Title: Arabidopsis thaliana JAL36 (Jacalin-related lectin 36)

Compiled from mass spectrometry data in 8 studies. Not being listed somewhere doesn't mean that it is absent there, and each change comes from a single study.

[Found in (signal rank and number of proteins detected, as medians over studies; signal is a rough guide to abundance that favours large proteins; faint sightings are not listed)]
dry seed	no. 50 of 2800 (1 study)
seed	no. 54 of 1400 (3 studies, 20 to 60)

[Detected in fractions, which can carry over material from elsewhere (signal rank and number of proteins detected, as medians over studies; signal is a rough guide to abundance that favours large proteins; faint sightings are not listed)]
seed, polysomes	no. 100 of 5300 (1 study)
seed, monosomes	no. 180 of 6300 (1 study)
seed, heat-stable proteome	no. 41 of 250 (1 study)
germinating seed, heat-stable proteome	no. 130 of 490 (1 study)

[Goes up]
seeds of Arabidopsis thaliana accession Cvi-0 vs seeds of Arabidopsis thaliana accession Col-0; Cvi-0 vs Col-0, imbibed seeds, monosomal fraction: 4.1-fold (n=3)
seeds of Arabidopsis thaliana accession Cvi-0 vs seeds of Arabidopsis thaliana accession Col-0; Cvi-0 vs Col-0, imbibed seeds, polysomal fraction: 3.7-fold (n=3)
rof1 rof2 double mutant Arabidopsis thaliana seedlings vs wild-type Arabidopsis thaliana seedlings; rof1 rof2 double mutant vs wild type, both at 22 °C: 5-fold (n=3)

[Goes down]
seeds of Arabidopsis thaliana Col-0; 26 h vs 6 h after imbibition: 1.9-fold (n=3)
seeds of Arabidopsis thaliana Col-0; 48 h vs 26 h after imbibition: 5-fold (n=3)
seeds of Arabidopsis thaliana Col-0; 72 h vs 48 h after imbibition: 3.4-fold (n=3)
seeds of Arabidopsis thaliana accession Col-0; imbibed (48 h) vs after-ripened seeds, monosomal fraction: 10-fold (n=3)
seeds of Arabidopsis thaliana accession Col-0; imbibed (48 h) vs freshly harvested seeds, polysomal fraction: 9.1-fold (n=3)
whole seedlings of Arabidopsis thaliana Col-0 grown 3 days in the dark; 24 h white light vs 0 h (etiolated): 2-fold (n=3)
whole seedlings of Arabidopsis thaliana Col-0 grown 3 days in the dark; 72 h white light vs 0 h (etiolated): 2.8-fold (n=3)
whole seedlings of Arabidopsis thaliana Col-0 grown 3 days in the dark; 96 h white light vs 0 h (etiolated): 2.6-fold (n=3)